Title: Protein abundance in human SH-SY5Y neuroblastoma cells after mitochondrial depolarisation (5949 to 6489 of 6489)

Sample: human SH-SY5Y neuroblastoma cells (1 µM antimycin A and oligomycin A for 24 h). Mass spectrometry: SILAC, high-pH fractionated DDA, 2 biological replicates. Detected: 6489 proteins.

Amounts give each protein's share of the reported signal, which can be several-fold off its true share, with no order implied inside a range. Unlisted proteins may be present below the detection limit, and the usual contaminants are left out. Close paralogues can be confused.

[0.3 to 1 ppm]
• AACS
• AADAT
• ABCA3
• ABCC5
• ABRAXAS1
• ACTBL2
• ADARB1
• ADAT3
• AGPAT2
• ALS2
• ANKRD27
• ANKRD46
• ANKRD52
• ANKZF1
• ANTXR1
• APH1A
• APLP2
• ARHGAP12
• ARHGEF10
• ARL14EP
• ASB9
• ASPM
• ATG13
• AURKAIP1
• B3GALT6
• B4GALT3
• BBIP1
• BCL9
• BCORL1
• BLOC1S3
• BNIP2
• BOD1
• BOK
• BSN
• C1GALT1C1
• C1orf50
• C6orf89
• CARS
• CBR4
• CCDC82
• CCNB2
• CCNDBP1
• CDK16
• CDKN1B
• CENPO
• CENPX
• CEP135
• CEP250
• CEP76
• CERS5
• CGN
• CHPF2
• CIC
• CKS2
• CLDND1
• CLIP1
• CLVS1
• CNOT6L
• COCH
• COMTD1
• COP1
• COPS9
• CROT
• CTH
• CTSF
• CTSH
• CUL7
• CXorf38
• CYP2U1
• CYRIA
• DAB2IP
• DALRD3
• DCAF10
• DCAF16
• DCP2
• DENND11
• DENND2A
• DEPDC5
• DESI2
• DGKE
• DGKZ
• DHRS11
• DHRSX
• DIP2C
• DIS3L
• DISP2
• DLGAP5
• DMAC2
• DMXL1
• DNAAF2
• DNAH1
• DNAJC1
• DNAJC21
• DNAL1
• DPP8
• DROSHA
• EAF1
• ECD
• EFCAB7
• EFNA1
• EFNB1
• ELP6
• EML5
• EPC2
• ERCC6
• ERICH1
• ERVK3-1
• EVPL
• FAHD2A/FAHD2B
• FAM200C
• FAM222A
• FAM8A1
• FASTK
• FBXO3
• FCHSD2
• FHIP2B
• FMC1
• FOXRED2
• FTH1
• GALNT1
• GALNT13
• GCAT
• GLT8D1
• GNA12
• GNL3L
• GOLM1
• GON4L
• GORASP1
• GPS2
• GRAMD4
• GRM1
• GUCY1B1
• GULP1
• HABP4
• HDAC9
• HERPUD2
• HLA-A
• HOXC4
• HPS5
• HS6ST2
• HYI
• IFT172
• IGSF1
• IKBKB
• INO80
• INPP5B
• INSR
• IRF2
• ISCA2
• ITGA3
• KALRN
• KANSL1
• KANSL2
• KAT6A
• KBTBD4
• KIF3C
• KMT2B
• L3MBTL2
• LAMP5
• LARP6
• LIN54
• LRRC14
• MANBA
• MAP3K2
• MAP3K4
• MAP4K2
• MBTD1
• MCUR1
• MEA1
• METTL15
• MGAT2
• MGAT5
• MIER1
• MINK1
• MOSPD3
• MRM1
• MSL1
• MSL3
• MTERF4
• MTHFSD
• MTMR3
• MTNAP1
• MTRF1L
• MTSS2
• MUS81
• NDUFV3
• NEBL
• NEDD4
• NFKBIA
• NOPCHAP1
• NPRL3
• NUS1
• OTUD4
• OXNAD1
• PALD1
• PARD6B
• PCBD2
• PCDH1
• PCGF1
• PEX1
• PEX6
• PGAP4
• PHF1
• PHKA2
• PIGN
• PIK3CB
• PLA2G12A
• PLIN2
• PLP2
• PLXNA3
• POLE4
• POLR1H
• POMGNT2
• POMT2
• PPIP5K1
• PPP1R3D
• PRKAR1B
• PRNP
• PTAR1
• PTGIS
• PTP4A1
• PTPRN
• PTRH1
• PXMP2
• PYGO2
• R3HCC1
• RAB28
• RAD1
• RAD18
• RCE1
• RECK
• REEP3
• RFX7
• RHOBTB3
• RHOQ
• RHPN2
• RIMS1
• RMI2
• RNF139
• RNF185
• RPS6KA6
• RPUSD3
• RTL8C/RTL8B
• RTTN
• SAMD4A
• SAT2
• SDHAF4
• SDHD
• SENP6
• SENP8
• SFXN2
• SHROOM2
• SIL1
• SIRT5
• SLC11A2
• SLC12A4/SLC12A6
• SLC20A2
• SLC25A32
• SLC26A2
• SLC26A6
• SLC29A1
• SLC31A1
• SLC44A2
• SLC44A5
• SLC67A1
• SLC9A6
• SMDT1
• SMG7
• SMPD3
• SMYD2
• SNRNP35
• SNX14
• SNX18
• SNX30
• SP2
• SPATA20
• SPEF2
• SPG7
• SPOP
• SPPL2A
• SPRYD4
• SSH2
• STARD10
• STARD4
• STX1B
• SUV39H2
• SYK
• SYT11
• TACC3
• TADA2B
• TAF1C
• TAF8
• TAF9
• TAOK2
• TBCK
• TBL1X/TBL1Y
• TEPSIN
• TFAP4
• THEMIS2
• TMEM131
• TMEM161A
• TMEM19
• TMEM219
• TMLHE
• TMPPE
• TMTC4
• TMUB2
• TPBG
• TRIM29
• TRIM59/IFT80
• TRMT10A
• TRPS1
• TTC13
• TTC17
• TTC19
• TTC21B
• TTF2
• TXNL4B
• TYK2
• TYSND1
• UBE2J1
• UBR3
• UBTD2/UBTD1
• UBXN2B
• USF1
• USP32
• VSTM2L
• WDFY3
• WDR73
• WDR76
• WWOX
• XYLB
• YEATS2
• YES1
• ZBED5
• ZBED6
• ZBTB17
• ZBTB40
• ZBTB7B
• ZC3H8
• ZDHHC5
• ZDHHC6
• ZEB2
• ZFHX4
• ZFP3
• ZFP64
• ZNF106
• ZNF121
• ZNF423
• ZNF516
• ZNF592
• ZNF644
• ZNF668
• ZSCAN18

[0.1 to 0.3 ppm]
• ABCA2
• ABHD13
• ACP6
• AEBP1
• AKAP10
• ANK1
• ARID4A
• ARID5B
• ATG2A
• ATP2B2
• AZI2
• BAZ2B
• BBS1
• BCOR
• C18orf21
• CADM2
• CARTPT
• CBX4
• CCDC117
• CCDC174
• CCNC
• CENPI
• CENPT
• CEP192
• CEP78
• CHKA
• CHPF
• CIR1
• CLN8
• CNTROB
• COX19
• CRIPT
• CSNK1E
• CTU1
• CTU2
• D2HGDH
• DCAF11
• DIPK1B
• DNAJB12
• DNMBP
• DYNC2H1
• ECE1
• EEPD1
• ELL
• ERAL1
• ESS2
• ETV6
• EXTL3
• EYA1
• FAM210A
• FAM234B
• FANCG
• FBXL15
• FBXO28
• FGFR1OP2
• FTL
• FZD2/FZD7
• GALC
• GAS6
• GFOD2
• GPR180
• GRID1
• GTPBP2
• GUSB
• HDDC3
• HDHD3
• HOOK2
• HSCB
• ICE1
• IFT140
• ISLR
• JADE3
• JAK1
• KDM3A
• KDM4B
• KIAA0319L
• KIF1B
• KIF20A
• KLHL13
• LENG1
• LMF1
• MAP3K1
• MAPK11
• MCAM
• MFGE8
• MMAA
• MYO9A
• NAB2/NAB1
• NCAM2
• NDUFB2
• NEGR1
• NEO1
• NEU1
• NFXL1
• NIPSNAP3A
• NME6
• NPW
• NRBP2
• NRP1
• NYAP2
• ORC1
• OSBPL7
• PCDHB14
• PHETA1
• PIGM
• PLEKHA8
• PLEKHO2
• PMS1
• PNMA8A
• POMT1
• PPFIBP2
• PPM1L
• PRAME
• PRKAB2
• PTPRS
• RAPGEF1
• RETSAT
• RFK
• RNPC3
• RPS6KA2
• RUFY2
• RUNDC1
• SAPCD2
• SARDH
• SCHIP1/IQCJ-SCHIP1
• SELENOO
• SENP7
• SETD6
• SH2D3C
• SHANK2
• SLC22A17
• SLC23A2
• SMAD9
• SPA17
• SPAG5
• SPICE1
• STIM2
• STMN3
• TANGO6
• TBC1D22A
• TCHH
• TIMM21
• TMEM168
• TRAF3IP1
• TRAPPC2B/TRAPPC2
• TRAPPC6A
• TRIM26
• TRIOBP
• TTBK1
• TTC33
• TTF1
• TTK
• TUBGCP5
• VASN
• VPS13B
• WHR1
• ZCCHC7
• ZDBF2
• ZFAND6
• ZFYVE27
• ZGPAT
• ZMYM1
• ZNF250
• ZNF616
• ZWINT
• ZZZ3

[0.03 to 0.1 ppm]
• ACHE
• BBS2
• BLTP3A
• C1orf52
• CCDC28B
• CEP55
• HEXD
• JADE1
• LMO3/LMO1
• MEGF8
• MINDY1
• PGBD5
• PITPNM1
• PPDPF
• SELENOS
• SEMA4D
• SYTL4
• USP35
• VEGFA
• ZNF827
• ZNRF1